== Mus musculus Sox9, Transcription factor SOX-9 ==

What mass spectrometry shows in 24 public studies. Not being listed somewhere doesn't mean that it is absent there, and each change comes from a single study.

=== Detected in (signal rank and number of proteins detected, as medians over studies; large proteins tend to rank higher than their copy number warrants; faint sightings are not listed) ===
* E0771 cells	#1900 of 6000 (1 study)
* NIH-3T3 cells	#2300 of 5800 (2 studies, 1700 to 2900)
* embryo head	#2900 of 7400 (1 study)
* spinal cord stem cell cultures	#3200 of 7700 (1 study)
* soleus muscle	#2400 of 4200 (1 study)
* retinal progenitor cells	#2900 of 4700 (1 study)
* C2C12 cells	#3900 of 7200 (1 study)
* astrocytes	#3700 of 6200 (1 study)
* neocortex	#3500 of 5100 (1 study)
* fibroblasts	#4500 of 7900 (1 study)
* Hepa 1-6 cells	#4000 of 6100 (2 studies, 2600 to 5400)
* neural progenitor cells	#4100 of 6300 (1 study)

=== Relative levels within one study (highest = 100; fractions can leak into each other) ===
* dorsal spinal cord 100
* fractions of neural stem cells: cytosol 100, whole 96, nucleus 47

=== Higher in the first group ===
* Elp3 knockout vs control, both with 50 nM rapamycin, in mouse EPP2 pancreatic cancer cells with doxycycline-induced Cas9: 1.5-fold (n=5)
* 50 nM rapamycin (40 h) vs DMSO in Elp3 knockout cells, in mouse EPP2 pancreatic cancer cells with doxycycline-induced Cas9: 1.8-fold (n=5)
* 6-AN/Cys@ZIF-8 (24 h) vs untreated, in mouse Hepa1-6 hepatoma cells: 1.5-fold (n=4)
* valinomycin with oleic acid vs valinomycin alone, in mouse NIH-3T3 fibroblasts: 2.9-fold (n=3)

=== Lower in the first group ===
* 200 nM halofuginone (5 h) vs untreated, in eIF2α S/S cells, in mouse embryonic fibroblasts with wild-type eIF2α (S/S): 1.5-fold (n=2)
* 200 nM halofuginone (5 h) vs untreated, in eIF2α A/A cells, in mouse embryonic fibroblasts with non-phosphorylatable eIF2α (S51A, A/A): 1.3-fold (n=2)
* medium from Atg7 knockout adipocytes vs medium from wild type adipocytes, both on high-fat diet, in medium conditioned for 24 h by gonadal white adipose tissue adipocytes from high-fat-diet-fed mice: 2-fold (n=4)
* differentiated enterocyte-like state (Wnt inhibition with IWP-2) vs crypt-like state (Wnt stimulation with CHIR99021), in mini-gut organoids grown from mouse Lgr5+ intestinal stem cells in Matrigel: 3-fold (n=3)
* differentiated (Wnt inhibition, IWP-2) vs crypt-like (Wnt stimulation, CHIR99021), in mini-gut organoids grown in Matrigel from mouse Lgr5+ intestinal stem cells: 3-fold (n=3)
* Foxn1 overexpression vs GFP control, both in normoxia, in cultured mouse keratinocytes co-cultured with dermal fibroblasts: 4.9-fold
* E15.5 vs E14, in neocortex lysate of CD-1 mice: 2.2-fold (n=3)

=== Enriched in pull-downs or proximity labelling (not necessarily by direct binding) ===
* LysoTag lysosome IP vs mock IP, VPS35 D620N, in anti-HA pull-downs from immortalized mouse embryonic fibroblasts: quantified only in D620N lysosome IP (n=6)

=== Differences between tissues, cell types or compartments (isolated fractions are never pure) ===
* dorsal spinal cord vs dorsal root ganglia, in Mus musculus: quantified only in Spinal cord (n=6)
* nucleus vs whole cell input, in mouse neural stem cells: 2-fold lower (n=4)
* nucleus vs cytosol, in mouse neural stem cells: 2.2-fold lower (n=4)

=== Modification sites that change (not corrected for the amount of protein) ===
* S223 phosphorylation (Q04887): Fgfr2 lacking exon 18 overexpression vs GFP, in mouse NMuMG mammary epithelial cells stably expressing the indicated construct: quantified only in Fgfr2-dE18 (n=4)
* S223 phosphorylation (Q04887): Fgfr2 lacking exon 18 vs full-length Fgfr2, in mouse NMuMG mammary epithelial cells stably expressing the indicated construct: quantified only in Fgfr2-dE18 (n=4)
* T236 phosphorylation (Q04887): day 3 vs day 1 after plating, Erk1 R84H, in mouse NIH3T3 cell clones stably expressing human Erk1: 2.5-fold higher (n=3)
* T236 phosphorylation (Q04887): day 3 vs day 1 after plating, Erk1 R84S, in mouse NIH3T3 cell clones stably expressing human Erk1: 3.1-fold higher (n=3)
* T236 phosphorylation (Q04887): Fgfr2 lacking exon 18 overexpression vs GFP, in mouse NMuMG mammary epithelial cells stably expressing the indicated construct: quantified only in Fgfr2-dE18 (n=4)
* T236 phosphorylation (Q04887): Fgfr2 lacking exon 18 vs full-length Fgfr2, in mouse NMuMG mammary epithelial cells stably expressing the indicated construct: quantified only in Fgfr2-dE18 (n=4)